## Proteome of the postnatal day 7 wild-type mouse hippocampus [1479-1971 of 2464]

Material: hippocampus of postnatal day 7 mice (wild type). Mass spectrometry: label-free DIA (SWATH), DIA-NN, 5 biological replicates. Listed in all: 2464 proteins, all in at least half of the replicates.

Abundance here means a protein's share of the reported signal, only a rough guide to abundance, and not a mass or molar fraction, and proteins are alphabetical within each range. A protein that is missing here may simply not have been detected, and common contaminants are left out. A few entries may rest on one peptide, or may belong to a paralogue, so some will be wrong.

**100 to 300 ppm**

| Gene | Protein |
| --- | --- |
| Aak1 | AP2-associated protein kinase 1 |
| Abi1 | Abl interactor 1 |
| Acsf2 | Medium-chain acyl-CoA ligase ACSF2, mitochondrial |
| Actn1 | Alpha-actinin-1 |
| Actr10 | Actin-related protein 10 |
| Acyp1 | Acylphosphatase-1 |
| Add3 | Gamma-adducin |
| Adk | Adenosine kinase |
| Agap3 | Arf-GAP with GTPase, ANK repeat and PH domain-containing protein 3 |
| Ak3 | GTP:AMP phosphotransferase AK3, mitochondrial |
| Akap7 | A-kinase anchor protein 7 isoform gamma |
| Aldh3a2 | Aldehyde dehydrogenase family 3 member A2 |
| Anp32e | Acidic leucine-rich nuclear phosphoprotein 32 family member E |
| Anxa3 | Annexin A3 |
| Anxa7 | Annexin A7 |
| Arhgef7 | Rho guanine nucleotide exchange factor 7 |
| Armc6 | Armadillo repeat-containing protein 6 |
| Asns | Asparagine synthetase [glutamine-hydrolyzing] |
| Atp2b4 | Plasma membrane calcium-transporting ATPase 4 |
| Bnip2/Atcay | BCL2/adenovirus E1B 19 kDa protein-interacting protein 2 |
| Calb1 | Calbindin |
| Camk2d | Calcium/calmodulin-dependent protein kinase type II subunit delta |
| Camlg | Guided entry of tail-anchored proteins factor CAMLG |
| Cdc42bpb | Serine/threonine-protein kinase MRCK beta |
| Ckap4 | Cytoskeleton-associated protein 4 |
| Clcn6 | H(+)/Cl(-) exchange transporter 6 |
| Cpne4 | Copine-4 |
| Cspg4 | Chondroitin sulfate proteoglycan 4 |
| Cul1 | Cullin-1 |
| Cul2 | Cullin-2 |
| Cul5 | Cullin-5 |
| Dnmt3a | DNA (cytosine-5)-methyltransferase 3A |
| Edc4 | Enhancer of mRNA-decapping protein 4 |
| Eef1e1 | Eukaryotic translation elongation factor 1 epsilon-1 |
| Efhd2 | EF-hand domain-containing protein D2 |
| Ei24 | Etoposide-induced protein 2.4 |
| Eif2b4 | Translation initiation factor eIF2B subunit delta |
| Eif3m | Eukaryotic translation initiation factor 3 subunit M |
| Emd | Emerin |
| Eps15l1 | Epidermal growth factor receptor substrate 15-like 1 |
| Eri3 | ERI1 exoribonuclease 3 |
| Exoc2 | Exocyst complex component 2 |
| Fam171a2 | Protein FAM171A2 |
| Fam98b | Protein FAM98B |
| Fis1 | Mitochondrial fission 1 protein |
| Gabbr1 | Gamma-aminobutyric acid type B receptor subunit 1 |
| Gclm | Glutamate--cysteine ligase regulatory subunit |
| Gfus | GDP-L-fucose synthase |
| Gna13 | Guanine nucleotide-binding protein subunit alpha-13 |
| Hebp1 | Heme-binding protein 1 |
| Hnrnph3 | Heterogeneous nuclear ribonucleoprotein H3 |
| Igsf3 | Immunoglobulin superfamily member 3 |
| Igsf8 | Immunoglobulin superfamily member 8 |
| Islr2 | Immunoglobulin superfamily containing leucine-rich repeat protein 2 |
| Khdrbs3 | KH domain-containing, RNA-binding, signal transduction-associated protein 3 |
| Kif3a | Kinesin-like protein KIF3A |
| Kifap3 | Kinesin-associated protein 3 |
| Ktn1 | Kinectin |
| Lamtor3 | Ragulator complex protein LAMTOR3 |
| Lmnb2 | Lamin-B2 |
| Map2k4 | Dual specificity mitogen-activated protein kinase kinase 4 |
| Mest | Mesoderm-specific transcript protein |
| Mlec | Malectin |
| Mt-Cyb | Cytochrome b |
| Mtnd5 | NADH-ubiquinone oxidoreductase chain 5 |
| Naxd | ATP-dependent (S)-NAD(P)H-hydrate dehydratase |
| Ncstn | Nicastrin |
| Ndufab1 | Acyl carrier protein, mitochondrial |
| Nlgn3 | Neuroligin-3 |
| Numbl | Numb-like protein |
| Osbpl10 | Oxysterol-binding protein-related protein 10 |
| Osbpl8 | Oxysterol-binding protein-related protein 8 |
| Pacsin1 | Protein kinase C and casein kinase substrate in neurons protein 1 |
| Pdcd6 | Programmed cell death protein 6 |
| Pepd | Xaa-Pro dipeptidase |
| Pitpnm1 | Membrane-associated phosphatidylinositol transfer protein 1 |
| Plcb1 | 1-phosphatidylinositol 4,5-bisphosphate phosphodiesterase beta-1 |
| Plcxd3 | PI-PLC X domain-containing protein 3 |
| Pmm1 | Phosphomannomutase 1 |
| Pnp | Purine nucleoside phosphorylase |
| Por | NADPH--cytochrome P450 reductase |
| Ppp1r14c | Protein phosphatase 1 regulatory subunit 14C |
| Prpf8 | Pre-mRNA-processing-splicing factor 8 |
| Psmd14 | 26S proteasome non-ATPase regulatory subunit 14 |
| Puf60 | Poly(U)-binding-splicing factor PUF60 |
| Rab33b/Rab33a | Ras-related protein Rab-33B |
| Rab4a | Ras-related protein Rab-4A |
| Rab8a | Ras-related protein Rab-8A |
| Rab9b/Rab9a | Ras-related protein Rab-9B |
| Rabggta | Geranylgeranyl transferase type-2 subunit alpha |
| Rap2a | Ras-related protein Rap-2a |
| Rbm25 | RNA-binding protein 25 |
| Rer1 | Protein RER1 |
| Rpl22l1 | Ribosomal protein eL22-like 1 |
| Rpl34 | Large ribosomal subunit protein eL34 |
| Rragd/Rragc | Ras-related GTP-binding protein D |
| Rrbp1 | Ribosome-binding protein 1 |
| Sacm1l | Phosphatidylinositol-3-phosphatase SAC1 |
| Sae1 | SUMO-activating enzyme subunit 1 |
| Serpinb6 | Serpin B6 |
| Sgip1 | SH3-containing GRB2-like protein 3-interacting protein 1 |
| Sh3gl1 | Endophilin-A2 |
| Shmt2 | Serine hydroxymethyltransferase, mitochondrial |
| Slc2a1 | Solute carrier family 2, facilitated glucose transporter member 1 |
| Smpd3 | Sphingomyelin phosphodiesterase 3 |
| Snap29 | Synaptosomal-associated protein 29 |
| Srr | Serine racemase |
| Srrt | Serrate RNA effector molecule homolog |
| Sumo2/Sumo3 | Small ubiquitin-related modifier 2 |
| Tmed7 | GOLD domain-containing protein |
| Tmem11 | Transmembrane protein 11, mitochondrial |
| Tmem43 | Transmembrane protein 43 |
| Tmem65 | Transmembrane protein 65 |
| Tpm3 | Tropomyosin alpha-3 chain |
| Trim67 | Tripartite motif-containing protein 67 |
| Trio | Triple functional domain protein |
| Tsnax | Translin-associated protein X |
| Tsr2 | Pre-rRNA-processing protein TSR2 homolog |
| Ttyh1 | Protein tweety homolog 1 |
| Vps25 | Vacuolar protein-sorting-associated protein 25 |
| Vps33a | Vacuolar protein sorting-associated protein 33A |
| Vps45 | Vacuolar protein sorting-associated protein 45 |
| Vps4a | Vacuolar protein sorting-associated protein 4A |
| Wbp2 | WW domain-binding protein 2 |

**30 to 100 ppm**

| Gene | Protein |
| --- | --- |
| Abcf1 | ATP-binding cassette sub-family F member 1 |
| Abhd6 | Monoacylglycerol lipase ABHD6 |
| Ablim1 | Actin-binding LIM protein 1 |
| Acbd6 | Acyl-CoA-binding domain-containing protein 6 |
| Acot9 | Acyl-coenzyme A thioesterase 9, mitochondrial |
| Acsl1 | Long-chain-fatty-acid--CoA ligase 1 |
| Acsl3 | Fatty acid CoA ligase Acsl3 |
| Acsl6 | Long-chain-fatty-acid--CoA ligase 6 |
| Adam22 | Disintegrin and metalloproteinase domain-containing protein 22 |
| Adam23 | Disintegrin and metalloproteinase domain-containing protein 23 |
| Adgrg1 | Adhesion G-protein coupled receptor G1 |
| Adgrl1 | Adhesion G protein-coupled receptor L1 |
| Adgrl3 | Adhesion G protein-coupled receptor L3 |
| Adprs | ADP-ribosylhydrolase ARH3 |
| Adsl | Adenylosuccinate lyase |
| Afap1 | Actin filament-associated protein 1 |
| Afg3l2 | Mitochondrial inner membrane m-AAA protease component AFG3L2 |
| Agap2 | Arf-GAP with GTPase, ANK repeat and PH domain-containing protein 2 |
| Agfg1 | Arf-GAP domain and FG repeat-containing protein 1 |
| Agpat3 | 1-acyl-sn-glycerol-3-phosphate acyltransferase gamma |
| Ahcyl1 | S-adenosylhomocysteine hydrolase-like protein 1 |
| Ahcyl2 | Putative adenosylhomocysteinase 3 |
| Aifm1 | Apoptosis-inducing factor 1, mitochondrial |
| Akr1e2 | 1,5-anhydro-D-fructose reductase |
| Alad | Delta-aminolevulinic acid dehydratase |
| Aldh18a1 | Delta-1-pyrroline-5-carboxylate synthase |
| Aldh4a1 | Delta-1-pyrroline-5-carboxylate dehydrogenase, mitochondrial |
| Aldh9a1 | 4-trimethylaminobutyraldehyde dehydrogenase |
| Ankfy1 | Rabankyrin-5 |
| Ap3m1 | AP-3 complex subunit mu-1 |
| Apeh | Acylamino-acid-releasing enzyme |
| Apmap | Adipocyte plasma membrane-associated protein |
| Appl1 | DCC-interacting protein 13-alpha |
| Aqp1 | Aquaporin-1 |
| Arf3/Arf1 | ADP-ribosylation factor 3 |
| Arf6 | ADP-ribosylation factor 6 |
| Arhgap35 | Rho GTPase-activating protein 35 |
| Arhgef2 | Rho guanine nucleotide exchange factor 2 |
| Arl2 | ADP-ribosylation factor-like protein 2 |
| Arl6ip1 | ADP-ribosylation factor-like protein 6-interacting protein 1 |
| Armc8 | Armadillo repeat-containing protein 8 |
| Asl | Argininosuccinate lyase |
| Astn1 | Astrotactin-1 |
| Atg3 | Ubiquitin-like-conjugating enzyme ATG3 |
| Atp9a | Probable phospholipid-transporting ATPase IIA |
| Avl9 | Late secretory pathway protein AVL9 homolog |
| Blvra | Biliverdin reductase A |
| Braf/Raf1 | Serine/threonine-protein kinase B-raf |
| Brox | BRO1 domain-containing protein BROX |
| Ca2 | Carbonic anhydrase 2 |
| Cab39l | Calcium-binding protein 39-like |
| Cacna2d1 | Voltage-dependent calcium channel subunit alpha-2/delta-1 |
| Cacna2d3 | Voltage-dependent calcium channel subunit alpha-2/delta-3 |
| Camsap3 | Calmodulin-regulated spectrin-associated protein 3 |
| Ccar1 | Cell division cycle and apoptosis regulator protein 1 |
| Ccdc88a | Girdin |
| Cd99l2 | CD99 antigen-like protein 2 |
| Cdh11 | Cadherin-11 |
| Cdh2 | Cadherin-2 |
| Chd4 | Chromodomain-helicase-DNA-binding protein 4 |
| Chga | Chromogranin-A |
| Chmp3 | Charged multivesicular body protein 3 |
| Chmp4b | Charged multivesicular body protein 4b |
| Chmp7 | Charged multivesicular body protein 7 |
| Chp1 | Calcineurin B homologous protein 1 |
| Clasp1 | CLIP-associating protein 1 |
| Clic6 | Chloride intracellular channel protein 6 |
| Clip1 | CAP-Gly domain-containing linker protein 1 |
| Clstn1 | Calsyntenin-1 |
| Cnot1 | CCR4-NOT transcription complex subunit 1 |
| Cnp | 2',3'-cyclic-nucleotide 3'-phosphodiesterase |
| Coa3 | Cytochrome c oxidase assembly factor 3 homolog, mitochondrial |
| Coa7 | Cytochrome c oxidase assembly factor 7 |
| Col4a2 | Collagen alpha-2(IV) chain |
| Cops7a | COP9 signalosome complex subunit 7a |
| Cops7b | COP9 signalosome complex subunit 7b |
| Coro1b | Coronin-1B |
| Coro2b | Coronin-2B |
| Cpd | Carboxypeptidase D |
| Cpsf6 | Cleavage and polyadenylation specificity factor subunit 6 |
| Cpt1a | Carnitine O-palmitoyltransferase 1, liver isoform |
| Creld1 | Protein disulfide isomerase Creld1 |
| Crtc1 | CREB-regulated transcription coactivator 1 |
| Cryl1 | Lambda-crystallin homolog |
| Cryz | Quinone oxidoreductase |
| Cul4b | Cullin-4B |
| Cygb | Cytoglobin |
| Czib | CXXC motif containing zinc binding protein |
| Dag1 | Dystroglycan 1 |
| Dcaf7 | DDB1- and CUL4-associated factor 7 |
| Dcakd | Dephospho-CoA kinase domain-containing protein |
| Ddx19a | ATP-dependent RNA helicase DDX19A |
| Decr1 | 2,4-dienoyl-CoA reductase [(3E)-enoyl-CoA-producing], mitochondrial |
| Dek | Protein DEK |
| Dgke | Diacylglycerol kinase epsilon |
| Dguok | Deoxyguanosine kinase, mitochondrial |
| Dhrs1 | Dehydrogenase/reductase SDR family member 1 |
| Dip2c | DMAP-interaction domain-containing protein |
| Dlgap4 | Disks large-associated protein 4 |
| Dnah12 | Dynein axonemal heavy chain 12 |
| Dnajb6 | DnaJ homolog subfamily B member 6 |
| Dnajc7 | DnaJ homolog subfamily C member 7 |
| Dpm1 | Dolichol-phosphate mannosyltransferase subunit 1 |
| Dpp10 | Inactive dipeptidyl peptidase 10 |
| Dpp8 | Dipeptidyl peptidase 8 |
| Drg1 | Developmentally-regulated GTP-binding protein 1 |
| Dync1i2 | Cytoplasmic dynein 1 intermediate chain 2 |
| Dynlt1 | Dynein light chain Tctex-type 1 |
| Eci1 | Enoyl-CoA delta isomerase 1, mitochondrial |
| Ecpas | Proteasome adapter and scaffold protein ECM29 |
| Eefsec | Selenocysteine-specific elongation factor |
| Efnb3 | Ephrin-B3 |
| Eif2b2 | Translation initiation factor eIF2B subunit beta |
| Eif2b3 | Eukaryotic translation initiation factor 2B, subunit 3 |
| Eif4g3 | Eukaryotic translation initiation factor 4 gamma 3 |
| Elp2 | Elongator complex protein 2 |
| Emc2 | ER membrane protein complex subunit 2 |
| Eml4 | Echinoderm microtubule-associated protein-like 4 |
| Endod1 | Endonuclease domain-containing 1 protein |
| Epb41l2 | Band 4.1-like protein 2 |
| Ephb2 | Ephrin type-B receptor 2 |
| Ethe1 | Persulfide dioxygenase ETHE1, mitochondrial |
| Exoc1 | Exocyst complex component 1 |
| Exoc4 | Exocyst complex component 4 |
| Exoc5 | Exocyst complex component 5 |
| Exoc7 | Exocyst complex component 7 |
| Exoc8 | Exocyst complex component 8 |
| Faah | Fatty-acid amide hydrolase 1 |
| Fads1 | Acyl-CoA (8-3)-desaturase |
| Faf1 | FAS-associated factor 1 |
| Fam162a | Protein FAM162A |
| Fam169a | Soluble lamin-associated protein of 75 kDa |
| Fbl | rRNA 2'-O-methyltransferase fibrillarin |
| Fbxo2 | F-box only protein 2 |
| Fermt2 | Fermitin family homolog 2 |
| Fgf12/Fgf14 | Fibroblast growth factor 12 |
| Fkbp4 | Peptidyl-prolyl cis-trans isomerase FKBP4 |
| Flot2 | Flotillin-2 |
| Fnta | Protein farnesyltransferase/geranylgeranyltransferase type-1 subunit alpha |
| Frmd4a | FERM domain-containing protein 4A |
| Fsd1l | FSD1-like protein |
| Fth1 | Ferritin heavy chain |
| Fundc2 | FUN14 domain-containing protein 2 |
| Fyn | Tyrosine-protein kinase Fyn |
| Gabrb1/Gabrb2 | Gamma-aminobutyric acid receptor subunit beta-1 |
| Galk1 | Galactokinase |
| Gart | Trifunctional purine biosynthetic protein adenosine-3 |
| Gcsh | Glycine cleavage system H protein, mitochondrial |
| Gde1 | Glycerophosphodiester phosphodiesterase 1 |
| Get4 | Golgi to ER traffic protein 4 homolog |
| Git1 | ARF GTPase-activating protein GIT1 |
| Gmppb | Mannose-1-phosphate guanylyltransferase catalytic subunit beta |
| Gpx1 | Glutathione peroxidase 1 |
| Grcc10 | Protein C10 |
| Gsn | Gelsolin |
| Gsta4 | Glutathione S-transferase A4 |
| Gtf2i | General transcription factor II-I |
| Hap1 | Huntingtin-associated protein 1 |
| Hcfc1 | Host cell factor 1 |
| Hectd4 | HECT domain-containing protein |
| Hibch | 3-hydroxyisobutyryl-CoA hydrolase, mitochondrial |
| Hmga1 | High mobility group protein HMG-I/HMG-Y |
| Hmgcl | Hydroxymethylglutaryl-CoA lyase, mitochondrial |
| Hnrnpul1 | Heterogeneous nuclear ribonucleoprotein U-like protein 1 |
| Hsdl1 | Inactive hydroxysteroid dehydrogenase-like protein 1 |
| Hspa1l/Hspa1b/Hspa1a | Heat shock 70 kDa protein 1-like |
| Hspbp1 | Hsp70-binding protein 1 |
| Icam5 | Intercellular adhesion molecule 5 |
| Igsf21 | Immunoglobulin superfamily member 21 |
| Impdh1 | Inosine-5'-monophosphate dehydrogenase 1 |
| Inpp4a | Inositol polyphosphate-4-phosphatase type I A |
| Ipo4 | Importin-4 |
| Iqsec1 | IQ motif and SEC7 domain-containing protein 1 |
| Itfg1 | T-cell immunomodulatory protein |
| Itgb1 | Integrin beta-1 |
| Jagn1 | Protein jagunal homolog 1 |
| Kcnab2 | Voltage-gated potassium channel subunit beta-2 |
| Kif3b | Kinesin-like protein KIF3B |
| Kif5a | Kinesin heavy chain isoform 5A |
| Lamp2 | Lysosome-associated membrane glycoprotein 2 |
| Lancl1 | Glutathione S-transferase LANCL1 |
| Lars1 | Leucine--tRNA ligase, cytoplasmic |
| Lcp1/Pls3 | Plastin-2 |
| Lin7a | Protein lin-7 homolog A |
| Lmna | Prelamin-A/C |
| Lrfn4 | Leucine-rich repeat and fibronectin type-III domain-containing protein 4 |
| Lrrc40 | Leucine-rich repeat-containing protein 40 |
| Lrrc57 | Leucine-rich repeat-containing protein 57 |
| Lsm12 | Protein LSM12 |
| Lsm2 | U6 snRNA-associated Sm-like protein LSm2 |
| Lsm4 | U6 snRNA-associated Sm-like protein LSm4 |
| Lsm8 | U6 snRNA-associated Sm-like protein LSm8 |
| Lss | Lanosterol synthase |
| Lzic | Protein LZIC |
| Madd | MAP kinase-activating death domain protein |
| Maged2 | MAGE domain-containing protein |
| Mapk9 | Mitogen-activated protein kinase 9 |
| Marcksl1 | MARCKS-related protein |
| Mars1 | Methionine--tRNA ligase, cytoplasmic |
| Mecp2 | Methyl-CpG-binding protein 2 |
| Mff | Mitochondrial fission factor |
| MGI:2444899 | Uncharacterized protein KIAA0930 homolog |
| Mgll | Monoglyceride lipase |
| Msi2 | RNA-binding protein Musashi homolog 2 |
| Msn | Moesin |
| Mtap | S-methyl-5'-thioadenosine phosphorylase |
| Mtatp6 | ATP synthase F(0) complex subunit a |
| Mtmr2 | Phosphatidylinositol-3,5-bisphosphate 3-phosphatase MTMR2 |
| Mtnd1 | NADH-ubiquinone oxidoreductase chain 1 |
| Mvk | Mevalonate kinase |
| Mybbp1a | Myb-binding protein 1A |
| Myo1b | Unconventional myosin-Ib |
| Naa50 | N-alpha-acetyltransferase 50 |
| Nae1 | NEDD8-activating enzyme E1 regulatory subunit |
| Nav1 | Neuron navigator 1 |
| Ndel1 | Nuclear distribution protein nudE-like 1 |
| Ndufb3 | NADH dehydrogenase [ubiquinone] 1 beta subcomplex subunit 3 |
| Nenf | Neudesin |
| Ngef | Ephexin-1 |
| Niban2 | Protein Niban 2 |
| Nomo1 | BOS complex subunit NOMO1 |
| Nploc4 | Nuclear protein localization protein 4 homolog |
| Nrbp2 | Nuclear receptor-binding protein 2 |
| Nrxn2 | Neurexin-2 |
| Nrxn3 | Neurexin-3 |
| Nucb2 | Nucleobindin-2 |
| Nudt10/Nudt11 | Diphosphoinositol polyphosphate phosphohydrolase 3-alpha |
| Nudt16l1 | Tudor-interacting repair regulator protein |
| Ociad2 | OCIA domain-containing protein 2 |
| Ogdhl | Transket_pyr domain-containing protein |
| Osgep | tRNA N6-adenosine threonylcarbamoyltransferase |
| Ostf1 | Osteoclast-stimulating factor 1 |
| Parp1 | Poly [ADP-ribose] polymerase 1 |
| Pcdh1 | Protocadherin 1 |
| Pcnp | PEST proteolytic signal-containing nuclear protein |
| Pdcd6ip | Programmed cell death 6-interacting protein |
| Pde2a | cGMP-dependent 3',5'-cyclic phosphodiesterase |
| Pde6d | Retinal rod rhodopsin-sensitive cGMP 3',5'-cyclic phosphodiesterase subunit delta |
| Pdlim5 | PDZ and LIM domain protein 5 |
| Pgam5 | Serine/threonine-protein phosphatase PGAM5, mitochondrial |
| Pgm3 | Phosphoacetylglucosamine mutase |
| Phf5a | PHD finger-like domain-containing protein 5A |
| Pip5k1c | Phosphatidylinositol 4-phosphate 5-kinase type-1 gamma |
| Plaa | Phospholipase A-2-activating protein |
| Plbd2 | Putative phospholipase B-like 2 |
| Plec | Plectin |
| Plpbp | Pyridoxal phosphate homeostasis protein |
| Plppr3 | Phospholipid phosphatase-related protein type 3 |
| Plxna4 | Plexin-A4 |
| Pmpca | Mitochondrial-processing peptidase subunit alpha |
| Ppa2 | Inorganic pyrophosphatase 2, mitochondrial |
| Ppfia2 | Liprin-alpha-2 |
| Ppm1g | Protein phosphatase 1G |
| Ppt1 | Palmitoyl-protein thioesterase 1 |
| Prkag1/Prkag2 | 5'-AMP-activated protein kinase subunit gamma-1 |
| Prkca | Protein kinase C alpha type |
| Prpsap1 | Phosphoribosyl pyrophosphate synthase-associated protein 1 |
| Pten | Phosphatidylinositol 3,4,5-trisphosphate 3-phosphatase and dual-specificity protein phosphatase PTEN |
| Ptpn1 | Tyrosine-protein phosphatase non-receptor type 1 |
| Ptpn11 | Tyrosine-protein phosphatase non-receptor type 11 |
| Ptprs | Receptor-type tyrosine-protein phosphatase S |
| Ptrh2 | Peptidyl-tRNA hydrolase 2, mitochondrial |
| Purb | Transcriptional regulator protein Pur-beta |
| Pym1 | Partner of Y14 and mago |
| Rab12 | Ras-related protein Rab-12 |
| Rab31 | Ras-related protein Rab-31 |
| Rab4b | Ras-related protein Rab-4B |
| Rab9a | Ras-related protein Rab-9A |
| Rabgap1 | Rab GTPase-activating protein 1 |
| Raly | RNA-binding protein Raly |
| Ranbp3 | Ran-binding protein 3 |
| Rangap1 | Ran GTPase-activating protein 1 |
| Rap1gap | Rap1 GTPase-activating protein 1 |
| Rbm14 | RNA-binding protein 14 |
| Rbm39 | RNA-binding protein 39 |
| Rdh12 | Retinol dehydrogenase 12 |
| Rdx | Radixin |
| Relch | RAB11-binding protein RELCH |
| Rgs7 | Regulator of G-protein signaling 7 |
| Rhot1 | Mitochondrial Rho GTPase 1 |
| Rnh1 | Ribonuclease inhibitor |
| RO60 | RNA-binding protein Ro60 |
| Rph3a | Rabphilin-3A |
| Rpl35a | Large ribosomal subunit protein eL33 |
| Rundc3a | RUN domain-containing protein 3A |
| Rwdd1 | RWD domain-containing protein 1 |
| Safb | Scaffold attachment factor B1 |
| Scai | Protein SCAI |
| Scaper | U1-type domain-containing protein |
| Scn3a | Sodium channel protein type 3 subunit alpha |
| Sec11c | Signal peptidase complex catalytic subunit SEC11C |
| Selenbp1/Selenbp2 | Methanethiol oxidase |
| Serpini1 | Neuroserpin |
| Sestd1 | SEC14 domain and spectrin repeat-containing protein 1 |
| Sf3a3 | Splicing factor 3A subunit 3 |
| Sf3b1 | Splicing factor 3B subunit 1 |
| Sh3kbp1 | SH3 domain-containing kinase-binding protein 1 |
| Sirpa | Tyrosine-protein phosphatase non-receptor type substrate 1 |
| Slc25a20 | Mitochondrial carnitine/acylcarnitine carrier protein |
| Slc39a10 | Zinc transporter ZIP10 |
| Slc39a6 | Zinc transporter ZIP6 |
| Slc4a10 | Sodium-driven chloride bicarbonate exchanger |
| Slc6a17 | Sodium-dependent neutral amino acid transporter SLC6A17 |
| Slc9a6 | Sodium/hydrogen exchanger 6 |
| Smarca4/Smarca2 | SWI/SNF-related matrix-associated actin-dependent regulator of chromatin subfamily A member 4 |
| Smarcc2 | SWI/SNF complex subunit SMARCC2 |
| Smarcd1 | SWI/SNF-related matrix-associated actin-dependent regulator of chromatin subfamily D member 1 |
| Smc1a | Structural maintenance of chromosomes protein 1A |
| Smyd5 | Protein-lysine N-trimethyltransferase SMYD5 |
| Sncg | Gamma-synuclein |
| Snrnp40 | U5 small nuclear ribonucleoprotein 40 kDa protein |
| Snx17 | Sorting nexin-17 |
| Snx27 | Sorting nexin-27 |
| Snx4 | Sorting nexin-4 |
| Spcs2 | Signal peptidase complex subunit 2 |
| Sri | Sorcin |
| Srsf11 | RRM domain-containing protein |
| Ssr3 | Translocon-associated protein subunit gamma |
| Ssrp1 | FACT complex subunit SSRP1 |
| Stam | Signal transducing adapter molecule 1 |
| Strbp | Spermatid perinuclear RNA-binding protein |
| Strip1/Strip2 | Striatin-interacting protein 1 |
| Strn | Striatin |
| Strn3 | Striatin-3 |
| Stx7 | Syntaxin-7 |
| Stxbp6 | Syntaxin-binding protein 6 |
| Sub1 | Activated RNA polymerase II transcriptional coactivator p15 |
| Sult4a1 | Sulfotransferase 4A1 |
| Tbcd | Tubulin-specific chaperone D |
| Tfrc | Transferrin receptor protein 1 |
| Thumpd1 | THUMP domain-containing protein 1 |
| Timm8a1 | Mitochondrial import inner membrane translocase subunit Tim8 A |
| Tiprl | TIP41-like protein |
| Tmco1 | Calcium load-activated calcium channel |
| Tmed2 | Transmembrane emp24 domain-containing protein 2 |
| Tmem126a | Transmembrane protein 126A |
| Tmem132a | Transmembrane protein 132A |
| Tmx3 | Protein disulfide-isomerase TMX3 |
| Tnpo1 | Transportin-1 |
| Tnpo2 | Transportin-2 |
| Tnpo3 | Transportin-3 |
| Tomm40 | Mitochondrial import receptor subunit TOM40 homolog |
| Top1 | DNA topoisomerase 1 |
| Tp53bp1 | TP53-binding protein 1 |
| Tprg1l | Tumor protein p63-regulated gene 1-like protein |
| Tprkb | EKC/KEOPS complex subunit Tprkb |
| Tra2a | Transformer-2 protein homolog alpha |
| Trap1 | Heat shock protein 75 kDa, mitochondrial |
| Trappc6b | Trafficking protein particle complex subunit 6B |
| Trim46 | Tripartite motif-containing protein 46 |
| Trnt1 | CCA tRNA nucleotidyltransferase 1, mitochondrial |
| Tubg1/Tubg2 | Tubulin gamma-1 chain |
| Txndc5 | Thioredoxin domain-containing protein 5 |
| Uap1l1/Uap1 | UDP-N-acetylhexosamine pyrophosphorylase-like protein 1 |
| Ube2e1/Ube2e3/Ube2e2 | Ubiquitin-conjugating enzyme E2 E1 |
| Ubfd1 | Ubiquitin domain-containing protein UBFD1 |
| Uchl5 | Ubiquitin carboxyl-terminal hydrolase isozyme L5 |
| Upf1 | Regulator of nonsense transcripts 1 |
| Vcan | Versican core protein |
| Vcl | Vinculin |
| Vgf | Neurosecretory protein VGF |
| Vkorc1l1 | Vitamin K epoxide reductase complex subunit 1-like protein 1 |
| Vps16 | Vacuolar protein sorting-associated protein 16 homolog |
| Vps51 | Vacuolar protein sorting-associated protein 51 homolog |
| Wdr26 | WD repeat-containing protein 26 |
| Xpo7 | Exportin-7 |
| Xpot | Exportin-T |
| Zbtb18 | Zinc finger and BTB domain-containing protein 18 |
| Zc3h15 | Zinc finger CCCH domain-containing protein 15 |